## rps5 – Small ribosomal subunit protein uS5c, Phaeodactylum tricornutum

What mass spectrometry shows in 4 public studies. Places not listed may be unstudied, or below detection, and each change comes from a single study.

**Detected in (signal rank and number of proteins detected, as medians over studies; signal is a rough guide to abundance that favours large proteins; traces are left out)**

- cultured cells  #230 of 3100 (4 studies, 160 to 1000)
- cultured cells (Phaeodactylum tricornutum with Rhodophyticola sp.)  #990 of 4600 (1 study)
- cultured cells (Phaeodactylum tricornutum with Marinobacter sp.)  #1000 of 4300 (1 study)